Proteome of mouse oocyte-like cells induced from embryonic stem cells by four transcription factors (rows 1–201 of 6049)

Mouse embryonic stem cells carrying inducible transgenes for four oocyte transcription factors (NOBOX, FIGLA, TBPL2 and LHX8) were grown on laminin without supporting somatic cells. The transgenes were switched on with Shield-1, which stabilises the factor proteins, and the cells were cultured in serum-containing medium with stem cell factor for 21 days. This produces small oocyte-like cells, called mini-oocytes, without passing through meiosis. The collected cells were analysed by label-free data-independent mass spectrometry.

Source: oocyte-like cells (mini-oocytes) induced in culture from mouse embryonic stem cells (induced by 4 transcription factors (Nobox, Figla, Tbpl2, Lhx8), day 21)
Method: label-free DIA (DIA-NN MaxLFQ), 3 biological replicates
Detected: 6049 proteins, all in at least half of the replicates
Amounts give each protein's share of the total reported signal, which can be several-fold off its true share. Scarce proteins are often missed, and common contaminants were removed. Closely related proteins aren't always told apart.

rank	gene	accession	amount (ppm)
1	Padi6	Q8K3V4	89000
2	Ywhaz	P63101	34000
3	Hsp90aa1	P07901	30000
4	Actb	E9Q5F4	18000
5	Hspa8	P63017	15000
6	Ldhb	P16125	13000
7	Prdx1	P35700	13000
8	Nlrp5	Q9R1M5	11000
9	Tubb6	Q922F4	10000
10	Khdc3	Q9CWU5	10000
11	Gapdh	P16858	9700
12	Cfl1	P18760	9300
13	Rdx	A0A5F8MPB9	8400
14	Pkm	P52480	8100
15	Zp3	P10761	8000
16	Tuba4a	P68368	6900
17	Mdh2	P08249	6800
18	Ywhae	P62259	6000
19	Hspa5	P20029	5100
20	Tle6	Q9WVB3	4800
21	Pebp1	P70296	4600
22	Nudt5	Q9JKX6	4300
23	Ppib	P24369	4200
24	Hsp90b1	P08113	4000
25	Nlrp14	Q6B966	3800
26	Pcbp2	Q61990	3700
27	Ooep	Q9CWE6	3700
28	Rplp2	P99027	3600
29	Atp5f1a	Q03265	3600
30	Pdia3	P27773	3500
31	Mvp	Q9EQK5	3300
32	St13	Q99L47	3200
33	Aldh2	P47738	3200
34	Hspd1	P63038	3200
35	Vcp	Q01853	3100
36	Api5	O35841	3000
37	Cfl2	P45591	3000
38	Pla2g4c	Q64GA5	3000
39	Calr	P14211	2900
40	Hnrnpa1	P49312	2800
41	Aldoa	P05064	2800
42	Hnrnpa2b1	O88569	2700
43	Bpgm	P15327	2600
44	Cct4	P80315	2600
45	Rab11a	P62492	2600
46	Pfn1	P62962	2600
47	Arf3/Arf1	P61205	2500
48	Cct3	P80318	2500
49	Gdi2	Q61598	2500
50	Uhrf1	Q8VDF2	2400
51	Hsp90ab1	P11499	2300
52	Ywhaq	P68254	2300
53	Ptges3	Q9R0Q7	2300
54	Pgk1	P09411	2300
55	Mtmr14	Q8VEL2	2300
56	Ckb	Q04447	2300
57	Tcp1	P11983	2200
58	Cct7	P80313	2200
59	Atp5f1b	P56480	2200
60	P4hb	P09103	2100
61	Adss2	P46664	2000
62	Actbl2	Q8BFZ3	2000
63	Anxa6	P14824	2000
64	Spin1	Q61142	2000
65	Hint1	P70349	2000
66	Hspa4	Q3U2G2	1900
67	Cct2	P80314	1900
68	Vat1	Q62465	1900
69	Oas1e	A0A0J9YV76	1900
70	Rps7	P62082	1900
71	Cltc	Q68FD5	1900
72	Aldh7a1	Q9DBF1	1900
73	Cct6a	P80317	1900
74	Gnas	P63094	1900
75	Tkt	P40142	1900
76	Lamp1	P11438	1800
77	Acat1	Q8QZT1	1800
78	Actn4	A0A1L1SV25	1800
79	H4c1	P62806	1700
80	Tacc3	Q9JJ11	1700
81	Pecr	Q99MZ7	1700
82	Uba1	Q02053	1700
83	Rps8	P62242	1700
84	Pcbp1	P60335	1700
85	Ybx2	B2RUF0	1700
86	Gdpd1	Q9CRY7	1600
87	Ran	P62827	1600
88	Canx	P35564	1600
89	Vps35	Q9EQH3	1600
90	Eno1	P17182	1600
91	Cand1	Q6ZQ38	1600
92	Dstn	Q9R0P5	1500
93	Rpl14	Q9CR57	1500
94	Rpl23a	P62751	1500
95	Pdia6	Q3TML0	1500
96	Hnrnpk	H3BKD0	1500
97	Sumo3	Q9Z172	1500
98	Tpd52	Q62393	1500
99	Ppia	P17742	1500
100	Cct8	P42932	1500
101	Eif4a1	P60843	1400
102	Edc4	G5E896	1400
103	Rps24	P62849	1400
104	Pdcd6ip	Q9WU78	1400
105	Hspa9	P38647	1400
106	Rps13	P62301	1400
107	Fkbp2	P45878	1400
108	Tubb5	P99024	1400
109	Rpl18	P35980	1400
110	Ddx6	P54823	1300
111	Tubb4b	P68372	1300
112	Phb1	P67778	1300
113	Nudc	O35685	1300
114	Vdac2	Q60930	1300
115	Flnb	Q80X90	1300
116	Akr1a1	Q9JII6	1300
117	Ipo5	Q8BKC5	1300
118	Arf5	P84084	1300
119	Elavl2	Q60899	1300
120	Pc	Q05920	1300
121	Rpl7a	P12970	1300
122	Rpl7	P14148	1300
123	Oga	Q9EQQ9	1300
124	Eef1d	P57776	1300
125	Larp1	Q6ZQ58	1200
126	Copa	Q8CIE6	1200
127	Cap1	P40124	1200
128	H1-4	P43274	1200
129	Rps28	P62858	1200
130	Hadha	Q8BMS1	1200
131	Rpl13a	P19253	1200
132	Tmed10	Q9D1D4	1200
133	Hspe1	Q64433	1100
134	Kgd4	Q9CQX8	1100
135	Rps15a	P62245	1100
136	Atp5mg	Q9CPQ8	1100
137	Rpl22	P67984	1100
138	Ywhab	Q9CQV8	1100
139	Prdx3	P20108	1100
140	Cox6b1	P56391	1100
141	Hsph1	Q61699	1100
142	Vma21	Q78T54	1100
143	Rpl15	Q9CZM2	1100
144	Ruvbl1	P60122	1100
145	Cops2	P61202	1100
146	Rpsa	P14206	1100
147	Nlrp4f	Q66X05	1100
148	Rplp0	P14869	1100
149	Mtatp8	P03930	1000
150	Aco2	Q99KI0	1000
151	Ptbp2	Q91Z31	1000
152	Prdx5	P99029	1000
153	Pafah1b1	P63005	1000
154	Ak4	Q9WUR9	1000
155	Dync1h1	Q9JHU4	1000
156	Ncl	P09405	1000
157	Fkbp1a	P26883	1000
158	Phb2	O35129	1000
159	Elavl3	Q60900	1000
160	Rpl24	Q8BP67	1000
161	Pfdn2	O70591	990
162	Igf2bp2	Q5SF07	970
163	Atox1	O08997	950
164	Mtpn	P62774	940
165	Hsd17b10	A2AFQ2	940
166	Cops4	O88544	940
167	Rab14	Q91V41	940
168	Ndufa4	Q62425	940
169	Jpt2	Q6PGH2	940
170	Dld	O08749	930
171	Lonp1	Q8CGK3	920
172	Mycbp	Q9EQS3	910
173	Gda	Q9R111	910
174	Timm44	O35857	910
175	Rpn1	Q91YQ5	910
176	Hnrnpm	Q9D0E1	910
177	Myl6	Q60605	900
178	Rpl12	P35979	900
179	Psmd14	O35593	900
180	Copb1	Q9JIF7	890
181	Akap12	Q9WTQ5	890
182	Skp1	Q9WTX5	890
183	Naca	P70670	890
184	Aldh6a1	Q9EQ20	890
185	Rbmxl1	Q91VM5	880
186	Psmc2	P46471	880
187	Anp32b	Q9EST5	880
188	Eif2s1	Q6ZWX6	870
189	Eif4enif1	Q9EST3	860
190	Apeh	Q8R146	860
191	Grhpr	Q91Z53	850
192	Ruvbl2	Q9WTM5	840
193	Atl3	Q91YH5	840
194	Zp2	P20239	840
195	Psmd11	Q8BG32	840
196	Park7	Q99LX0	830
197	Adsl	P54822	830
198	Nsfl1c	Q9CZ44	830
199	Ube2d3	A0A0G2JGL0	830
200	Arpc4	P59999	820
201	Nedd8	P29595	820

The oocyte-specific subcortical maternal complex proteins PADI6, NLRP5, KHDC3, TLE6 and OOEP rank among the most abundant proteins, with PADI6 at the top. The zona pellucida glycoprotein ZP3 is also near the top, even though electron microscopy of these cells showed only a thin zona-like layer and no visible cytoplasmic lattices.